== Ubiquinone biosynthesis protein coq11, mitochondrial (coq11), Schizosaccharomyces pombe ==

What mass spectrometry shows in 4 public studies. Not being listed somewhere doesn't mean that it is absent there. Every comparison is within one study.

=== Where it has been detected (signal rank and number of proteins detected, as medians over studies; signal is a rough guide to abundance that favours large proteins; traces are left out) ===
cultured cells — #1400 of 3000 (2 studies, 1300 to 1600)

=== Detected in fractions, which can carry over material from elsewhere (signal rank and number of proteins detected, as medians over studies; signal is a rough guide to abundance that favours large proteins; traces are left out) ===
cultured cells, culture medium — #460 of 2800 (1 study)

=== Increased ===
phosphate-free medium for 8 h vs before starvation, in Schizosaccharomyces pombe whole-cell lysates: 1.4×
phosphate-free medium for 12 h vs before starvation, in Schizosaccharomyces pombe whole-cell lysates: 1.7×
phosphate-free medium for 24 h vs before starvation, in Schizosaccharomyces pombe whole-cell lysates: 1.9×

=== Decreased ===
phosphate starvation for 12 h vs phosphate-replete medium, in culture medium of Schizosaccharomyces pombe cells grown in defined synthetic medium for 12 h: 2.1× (n=3)